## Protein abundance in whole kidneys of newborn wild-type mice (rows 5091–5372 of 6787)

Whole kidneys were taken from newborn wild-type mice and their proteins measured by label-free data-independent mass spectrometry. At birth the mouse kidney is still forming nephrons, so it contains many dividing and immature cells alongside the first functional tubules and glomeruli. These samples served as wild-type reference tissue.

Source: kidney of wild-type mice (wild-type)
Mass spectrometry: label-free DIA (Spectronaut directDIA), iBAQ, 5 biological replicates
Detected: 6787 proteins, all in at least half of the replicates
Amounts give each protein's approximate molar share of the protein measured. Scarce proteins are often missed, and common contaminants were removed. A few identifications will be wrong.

Phrf1 (PHD and RING finger domain-containing protein 1): 3.7 ppm; Aptx (Aprataxin): 3.7 ppm; Chaf1b (Chromatin assembly factor 1 subunit B): 3.7 ppm; Ptgfrn (Prostaglandin F2 receptor negative regulator): 3.7 ppm; Trmt6 (tRNA (adenine(58)-N(1))-methyltransferase non-catalytic subunit TRM6): 3.7 ppm; Ccnd3 (G1/S-specific cyclin-D3): 3.7 ppm; Ntan1 (Protein N-terminal asparagine amidohydrolase): 3.7 ppm; Fat4 (Protocadherin Fat 4): 3.7 ppm; Maob (Amine oxidase [flavin-containing] B): 3.7 ppm; Eif2s3y (Eukaryotic translation initiation factor 2 subunit 3, Y-linked): 3.7 ppm; Cir1 (Corepressor interacting with RBPJ 1): 3.7 ppm; Ociad2 (OCIA domain-containing protein 2): 3.7 ppm; Itprip (Inositol 1,4,5-trisphosphate receptor-interacting protein): 3.7 ppm; Mtss2 (Protein MTSS 2): 3.7 ppm; Abtb3 (Ankyrin repeat- and BTB/POZ domain-containing protein 3): 3.7 ppm.
Dpyd (Dihydropyrimidine dehydrogenase [NADP(+)]): 3.7 ppm; Hopx (Homeodomain-only protein): 3.7 ppm; Gm7694 (Predicted gene 7694): 3.7 ppm; Mgme1 (Mitochondrial genome maintenance exonuclease 1): 3.7 ppm; Trappc10 (Trafficking protein particle complex subunit 10): 3.7 ppm; Afap1 (Actin filament-associated protein 1): 3.7 ppm; Zmat5 (Zinc finger matrin-type protein 5): 3.7 ppm; Ifi47 (GTP-binding protein): 3.7 ppm; Bmp2k (BMP-2-inducible protein kinase): 3.7 ppm; Ddc (Aromatic-L-amino-acid decarboxylase): 3.7 ppm; Accs (1-aminocyclopropane-1-carboxylate synthase-like protein 1): 3.7 ppm; Slfn9 (Schlafen family member 9): 3.7 ppm; Slc25a30 (Kidney mitochondrial carrier protein 1): 3.7 ppm; Mpo (Myeloperoxidase): 3.7 ppm; Acot3 (Acyl-coenzyme A thioesterase 3): 3.7 ppm.
Trio (Triple functional domain protein): 3.7 ppm; Plxna2 (Plexin-A2): 3.7 ppm; Eral1 (GTPase Era, mitochondrial): 3.6 ppm; Znf318 (Zinc finger protein 318): 3.6 ppm; Enpp3 (Ectonucleotide pyrophosphatase/phosphodiesterase family member 3): 3.6 ppm; Iqce (IQ domain-containing protein E): 3.6 ppm; Srgap1 (SLIT-ROBO Rho GTPase activating protein 1): 3.6 ppm; Stk11ip (Serine/threonine-protein kinase 11-interacting protein): 3.6 ppm; Rps6ka4 (Ribosomal protein S6 kinase alpha-4): 3.6 ppm; Stxbp4 (Syntaxin-binding protein 4): 3.6 ppm; Atp6v0d2 (V-type proton ATPase subunit d 2): 3.6 ppm; Klhdc2 (Kelch domain-containing protein 2): 3.6 ppm; Ring1 (E3 ubiquitin-protein ligase RING1): 3.6 ppm; Bet1 (BET1 homolog): 3.6 ppm; Gpt2 (Alanine aminotransferase 2): 3.6 ppm.
Pomgnt2 (Protein O-linked-mannose beta-1,4-N-acetylglucosaminyltransferase 2): 3.6 ppm; Sult1b1 (Sulfotransferase 1B1): 3.6 ppm; Abraxas1 (BRCA1-A complex subunit Abraxas 1): 3.6 ppm; Mmtag2 (Multiple myeloma tumor-associated protein 2 homolog): 3.6 ppm; Tgfbr2 (TGF-beta receptor type-2): 3.6 ppm; Hebp2 (Heme-binding protein 2): 3.6 ppm; Zbed3 (Zinc finger BED domain-containing protein 3): 3.6 ppm; Tgoln1 (Trans-Golgi network integral membrane protein 1): 3.6 ppm; Pyroxd1 (Pyridine nucleotide-disulfide oxidoreductase domain-containing protein 1): 3.6 ppm; Usp11 (Ubiquitin carboxyl-terminal hydrolase 11): 3.6 ppm; Braf (Serine/threonine-protein kinase B-raf): 3.6 ppm; Cdc27 (Cell division cycle protein 27 homolog): 3.6 ppm; Znf513 (Zinc finger protein 513): 3.6 ppm; Pomk (Protein O-mannose kinase): 3.6 ppm; Nadk (NAD kinase): 3.6 ppm.
Wipi1 (WD repeat domain phosphoinositide-interacting protein 1): 3.6 ppm; Tipin (TIMELESS-interacting protein): 3.6 ppm; Tspan15 (Tetraspanin-15): 3.6 ppm; Ndrg4 (Protein NDRG4): 3.6 ppm; Prex1 (Phosphatidylinositol 3,4,5-trisphosphate-dependent Rac exchanger 1 protein): 3.6 ppm; Pick1 (PRKCA-binding protein): 3.5 ppm; Lipt2 (Octanoyl-[acyl-carrier-protein]:protein N-octanoyltransferase LIPT2, mitochondrial): 3.5 ppm; Mex3a (Mex3 RNA binding family member A): 3.5 ppm; Rassf8 (Ras association domain-containing protein 8): 3.5 ppm; Krit1 (Krev interaction trapped protein 1): 3.5 ppm; Ptcd1 (Pentatricopeptide repeat-containing protein 1, mitochondrial): 3.5 ppm; Vegfd (Vascular endothelial growth factor D): 3.5 ppm; Gpatch8 (G patch domain-containing protein 8): 3.5 ppm; C2cd2l (Phospholipid transfer protein C2CD2L): 3.5 ppm; Fgd5 (FYVE, RhoGEF and PH domain containing 5): 3.5 ppm.
Kntc1 (Kinetochore-associated protein 1): 3.5 ppm; Slc39a10 (Zinc transporter ZIP10): 3.5 ppm; Spire1 (Spire type actin nucleation factor 1): 3.5 ppm; Pole (DNA polymerase epsilon catalytic subunit A): 3.5 ppm; Smg1 (Serine/threonine-protein kinase SMG1): 3.5 ppm; Atg2b (Autophagy-related protein 2 homolog B): 3.5 ppm; Oasl1 (2'-5'-oligoadenylate synthase-like protein 1): 3.5 ppm; Ugt1a6 (UDP-glucuronosyltransferase 1A6): 3.5 ppm; Slc25a25 (Mitochondrial adenyl nucleotide antiporter SLC25A25): 3.5 ppm; Fam169a (Soluble lamin-associated protein of 75 kDa): 3.5 ppm; Vgll4 (Transcription cofactor vestigial-like protein 4): 3.5 ppm; Rpap2 (Putative RNA polymerase II subunit B1 CTD phosphatase Rpap2): 3.5 ppm; Kif15 (Kinesin-like protein KIF15): 3.5 ppm; Efnb2 (Ephrin-B2): 3.5 ppm; Mfsd5 (Molybdate-anion transporter): 3.5 ppm.
Mllt1 (Btk-PH-domain binding protein): 3.5 ppm; Bbs2 (BBSome complex member BBS2): 3.5 ppm; Igsf3 (Immunoglobulin superfamily member 3): 3.5 ppm; Mideas (Mitotic deacetylase associated SANT domain protein): 3.5 ppm; Zbtb12 (Zinc finger and BTB domain containing 12): 3.5 ppm; Gxylt2 (Glucoside xylosyltransferase 2): 3.4 ppm; Sgtb (Small glutamine-rich tetratricopeptide repeat-containing protein beta): 3.4 ppm; Q91WD4 (UPF0415 protein C7orf25 homolog): 3.4 ppm; Hspb6 (Heat shock protein beta-6): 3.4 ppm; Ptov1 (Prostate tumor-overexpressed gene 1 protein homolog): 3.4 ppm; Parp4 (Protein mono-ADP-ribosyltransferase PARP4): 3.4 ppm; Dync2i2 (Cytoplasmic dynein 2 intermediate chain 2): 3.4 ppm; Itpkb (Kinase): 3.4 ppm; Dnlz (DNL-type zinc finger protein): 3.4 ppm; Rnf135 (E3 ubiquitin-protein ligase RNF135): 3.4 ppm.
Nova2 (RNA-binding protein Nova-2): 3.4 ppm; Adam15 (Disintegrin and metalloproteinase domain-containing protein 15): 3.4 ppm; Mtmr10 (Myotubularin-related protein 10): 3.4 ppm; Cnksr3 (Connector enhancer of kinase suppressor of ras 3): 3.4 ppm; Pcsk1n (ProSAAS): 3.4 ppm; Wdr54 (WD repeat-containing protein 54): 3.4 ppm; Ccdc88c (Protein Daple): 3.4 ppm; Heca (Hdc homolog, cell cycle regulator): 3.4 ppm; Bag4 (BAG family molecular chaperone regulator 4): 3.4 ppm; Itpkc (Inositol-trisphosphate 3-kinase C): 3.4 ppm; Cd34 (Hematopoietic progenitor cell antigen CD34): 3.4 ppm; Dnajc15 (DnaJ homolog subfamily C member 15): 3.4 ppm; Cyfip2 (Cytoplasmic FMR1-interacting protein 2): 3.4 ppm; Cdk5rap2 (CDK5 regulatory subunit-associated protein 2): 3.4 ppm; Dmxl2 (Dmx-like 2): 3.4 ppm.
Crybg1 (Crystallin beta-gamma domain containing 1): 3.4 ppm; Dtx3l (E3 ubiquitin-protein ligase DTX3L): 3.4 ppm; Zscan26 (Zinc finger and SCAN domain-containing protein 26): 3.4 ppm; Rcc1l (RCC1-like G exchanging factor-like protein): 3.4 ppm; Pde3a (cGMP-inhibited 3',5'-cyclic phosphodiesterase 3A): 3.4 ppm; Iqgap3 (IQ motif containing GTPase activating protein 3): 3.4 ppm; Nectin1 (Nectin-1): 3.3 ppm; Gcc1 (GRIP and coiled-coil domain-containing protein 1): 3.3 ppm; Pag1 (Phosphoprotein associated with glycosphingolipid-enriched microdomains 1): 3.3 ppm; Mul1 (Mitochondrial ubiquitin ligase activator of NFKB 1): 3.3 ppm; Ifih1 (Interferon-induced helicase C domain-containing protein 1): 3.3 ppm; Ercc4 (DNA repair endonuclease XPF): 3.3 ppm; Mlh1 (DNA mismatch repair protein Mlh1): 3.3 ppm; Uxt (Protein UXT): 3.3 ppm; Prr5 (Proline-rich protein 5): 3.3 ppm.
Gprin3 (G protein-regulated inducer of neurite outgrowth 3): 3.3 ppm; Tgs1 (Trimethylguanosine synthase): 3.3 ppm; Dnajc16 (DnaJ homolog subfamily C member 16): 3.3 ppm; Maco1 (Macoilin): 3.3 ppm; Tab2 (TGF-beta-activated kinase 1 and MAP3K7-binding protein 2): 3.3 ppm; Slc16a10 (Monocarboxylate transporter 10): 3.3 ppm; Dgkz (Diacylglycerol kinase zeta): 3.3 ppm; Zdhhc17 (Palmitoyltransferase ZDHHC17): 3.3 ppm; Ahdc1 (Transcription factor Gibbin): 3.3 ppm; Epg5 (Ectopic P granules protein 5 homolog): 3.3 ppm; Nhs (NHS actin remodeling regulator): 3.3 ppm; Fam13a (Protein FAM13A): 3.2 ppm; Epb41l4b (Band 4.1-like protein 4B): 3.2 ppm; Aff4 (AF4/FMR2 family member 4): 3.2 ppm; Ldlrap1 (Low density lipoprotein receptor adapter protein 1): 3.2 ppm.
Tnfrsf21 (Tumor necrosis factor receptor superfamily member 21): 3.2 ppm; Pex12 (Peroxisome assembly protein 12): 3.2 ppm; Rfx5 (DNA-binding protein Rfx5): 3.2 ppm; Ifngr1 (Interferon gamma receptor 1): 3.2 ppm; Dyrk1b (Dual specificity tyrosine-phosphorylation-regulated kinase 1B): 3.2 ppm; Fermt1 (Fermitin family homolog 1): 3.2 ppm; Ndor1 (NADPH-dependent diflavin oxidoreductase 1): 3.2 ppm; Ccdc71 (Coiled-coil domain-containing protein 71): 3.2 ppm; Lrrc17 (Leucine-rich repeat-containing protein 17): 3.2 ppm; Trafd1 (TRAF-type zinc finger domain-containing protein 1): 3.2 ppm; F13b (Coagulation factor XIII B chain): 3.2 ppm; Herc1 (HECT and RLD domain containing E3 ubiquitin protein ligase family member 1): 3.2 ppm; Optn (Optineurin): 3.2 ppm; Reep6 (Receptor expression-enhancing protein 6): 3.2 ppm; Zbed6 (Zinc finger BED domain-containing protein 6): 3.2 ppm.
Msl2 (E3 ubiquitin-protein ligase MSL2): 3.2 ppm; Matn3 (Matrilin-3): 3.2 ppm; Hdac8 (Histone deacetylase 8): 3.2 ppm; Vps41 (Vacuolar protein sorting-associated protein 41 homolog): 3.2 ppm; Zfp532 (Zinc finger protein 532): 3.2 ppm; Ca8 (Carbonic anhydrase-related protein): 3.2 ppm; Orc5 (Origin recognition complex subunit 5): 3.2 ppm; Hoxa11 (Homeobox protein Hox-A11): 3.2 ppm; Hspbap1 (HSPB1-associated protein 1): 3.2 ppm; Ift172 (Intraflagellar transport protein 172 homolog): 3.2 ppm; Ankrd49 (Ankyrin repeat domain-containing protein 49): 3.2 ppm; Klhl14 (Kelch-like protein 14): 3.2 ppm; Manea (Glycoprotein endo-alpha-1,2-mannosidase): 3.1 ppm; Acss3 (Acyl-CoA synthetase short-chain family member 3, mitochondrial): 3.1 ppm; Grtp1 (Growth hormone-regulated TBC protein 1): 3.1 ppm.
Drosha (Ribonuclease 3): 3.1 ppm; Cdca8 (Borealin): 3.1 ppm; Msl1 (Male-specific lethal 1 homolog): 3.1 ppm; Xylt2 (Xylosyltransferase 2): 3.1 ppm; Rmnd5a (E3 ubiquitin-protein ligase RMND5A): 3.1 ppm; Tango6 (Transport and Golgi organization protein 6 homolog): 3.1 ppm; Retreg2 (Reticulophagy regulator 2): 3.1 ppm; Urgcp (Up-regulator of cell proliferation): 3.1 ppm; Tasor (Protein TASOR): 3.1 ppm; Ap3s2 (AP-3 complex subunit sigma-2): 3.1 ppm; Crybg3 (Beta-gamma crystallin domain containing 3): 3.1 ppm; Cdh13 (Cadherin-13): 3.1 ppm; Stk38l (Serine/threonine-protein kinase 38-like): 3.1 ppm; Gprasp3 (G protein-coupled receptor associated sorting protein 3): 3.1 ppm; Dok1 (Docking protein 1): 3.1 ppm.
Dhx34 (DEAH (Asp-Glu-Ala-His) box polypeptide 34): 3.1 ppm; Bclaf3 (BCLAF1 and THRAP3 family member 3): 3.1 ppm; Bbs9 (Protein PTHB1): 3.1 ppm; Iap (IgE-binding protein): 3.1 ppm; Acot6 (Acyl-coenzyme A thioesterase 6): 3.1 ppm; Igtp (Immunity-related GTPase family M protein 3): 3.1 ppm; Bend3 (BEN domain-containing protein 3): 3.1 ppm; Orc3 (Origin recognition complex subunit 3): 3.1 ppm; Vrk2 (Serine/threonine-protein kinase VRK2): 3.1 ppm; Col26a1 (Collagen alpha-1(XXVI) chain): 3.1 ppm; Nf1 (Neurofibromin): 3.1 ppm; Camk2g (Calcium/calmodulin-dependent protein kinase type II subunit gamma): 3.1 ppm; Scrn1 (Secernin-1): 3.1 ppm; Jagn1 (Protein jagunal homolog 1): 3.1 ppm; Wwp1 (NEDD4-like E3 ubiquitin-protein ligase WWP1): 3 ppm.
Q8BGC1 (UPF0489 protein C5orf22 homolog): 3 ppm; Pan2 (PAN2-PAN3 deadenylation complex catalytic subunit Pan2): 3 ppm; Inf2 (Inverted formin, FH2 and WH2 domain containing): 3 ppm; Zer1 (Protein zer-1 homolog): 3 ppm; Incenp (Inner centromere protein): 3 ppm; Ctso (Cathepsin O): 3 ppm; Gpr89 (Golgi pH regulator): 3 ppm; Celsr2 (Cadherin EGF LAG seven-pass G-type receptor 2): 3 ppm; Cytl1 (Cytokine-like 1): 3 ppm; Spindoc (Spindlin interactor and repressor of chromatin-binding protein): 3 ppm; Lpcat4 (Lysophospholipid acyltransferase LPCAT4): 3 ppm; Adgrg1 (Adhesion G-protein coupled receptor G1): 3 ppm; Pja2 (E3 ubiquitin-protein ligase Praja-2): 3 ppm; Mastl (Serine/threonine-protein kinase greatwall): 3 ppm; Cyp7b1 (Cytochrome P450 7B1): 3 ppm.
Mrgbp (MRG/MORF4L-binding protein): 3 ppm; Tsc1 (Hamartin): 3 ppm; Zeb1 (Zinc finger E-box-binding homeobox 1): 3 ppm; Tcaf1 (TRPM8 channel-associated factor 1): 3 ppm; Dusp11 (RNA/RNP complex-1-interacting phosphatase): 3 ppm; Hcls1 (Hematopoietic lineage cell-specific protein): 3 ppm; Mrs2 (Magnesium transporter MRS2 homolog, mitochondrial): 3 ppm; Rhpn2 (Rhophilin-2): 3 ppm; Frk (Tyrosine-protein kinase FRK): 3 ppm; Rpusd4 (Pseudouridylate synthase RPUSD4, mitochondrial): 3 ppm; Znhit6 (Box C/D snoRNA protein 1): 3 ppm; Kdm4b (Lysine-specific demethylase 4B): 2.9 ppm; Fbxo28 (F-box only protein 28): 2.9 ppm; Rnf150 (RING finger protein 150): 2.9 ppm; Igkv12-41 (Immunoglobulin kappa chain variable 12-41): 2.9 ppm.
Wdr44 (WD repeat-containing protein 44): 2.9 ppm; Tfb2m (Dimethyladenosine transferase 2, mitochondrial): 2.9 ppm; Sh3d19 (SH3 domain protein D19): 2.9 ppm; Irf2 (Interferon regulatory factor 2): 2.9 ppm; Oxnad1 (Oxidoreductase NAD-binding domain-containing protein 1): 2.9 ppm; Ganc (Glucosidase, alpha): 2.9 ppm; Dock8 (Dedicator of cytokinesis protein 8): 2.9 ppm; Mstn (Growth/differentiation factor 8): 2.9 ppm; Setd6 (N-lysine methyltransferase SETD6): 2.9 ppm; Zfand5 (AN1-type zinc finger protein 5): 2.9 ppm; Mrm1 (rRNA methyltransferase 1, mitochondrial): 2.9 ppm; Spry4 (Protein sprouty homolog 4): 2.9 ppm; Pou3f3 (POU domain, class 3, transcription factor 3): 2.9 ppm; Penk (Proenkephalin-A): 2.9 ppm; Plekhj1 (Pleckstrin homology domain-containing family J member 1): 2.9 ppm.
Ak5 (Adenylate kinase isoenzyme 5): 2.9 ppm; Cmtm6 (CKLF-like MARVEL transmembrane domain-containing protein 6): 2.9 ppm; Slc2a4 (Solute carrier family 2, facilitated glucose transporter member 4): 2.9 ppm; Rad17 (Cell cycle checkpoint protein RAD17): 2.9 ppm; Atp11b (Phospholipid-transporting ATPase IF): 2.9 ppm; Tmem63b (Mechanosensitive cation channel TMEM63B): 2.9 ppm; Rdh10 (Retinol dehydrogenase 10): 2.9 ppm; Tefm (Transcription elongation factor, mitochondrial): 2.9 ppm; Nat9 (Alpha/beta-tubulin-N-acetyltransferase 9): 2.8 ppm; Tradd (Tumor necrosis factor receptor type 1-associated DEATH domain protein): 2.8 ppm; Rbms1 (RNA-binding motif, single-stranded-interacting protein 1): 2.8 ppm; Smg9 (Nonsense-mediated mRNA decay factor SMG9): 2.8 ppm; Cdin1 (CDAN1-interacting nuclease 1): 2.8 ppm; Tmem131 (Transmembrane protein 131): 2.8 ppm; Ino80 (Chromatin-remodeling ATPase INO80): 2.8 ppm.
Ccn3 (CCN family member 3): 2.8 ppm; Rnpc3 (RNA-binding region-containing protein 3): 2.8 ppm; Pik3r2 (Phosphatidylinositol 3-kinase regulatory subunit beta): 2.8 ppm; Ttyh2 (Protein tweety homolog 2): 2.8 ppm; Kdm5a (Lysine-specific demethylase 5A): 2.8 ppm; Aldh1a7 (Aldehyde dehydrogenase, cytosolic 1): 2.8 ppm; Kbtbd7 (Kelch repeat and BTB (POZ) domain containing 7): 2.8 ppm; Cdcp1 (CUB domain-containing protein 1): 2.8 ppm; Tgfb1 (Transforming growth factor beta-1 proprotein): 2.8 ppm; Ambra1 (Activating molecule in BECN1-regulated autophagy protein 1): 2.8 ppm; Igf2 (Insulin-like growth factor 2): 2.8 ppm; Tmem45b (Transmembrane protein 45B): 2.8 ppm.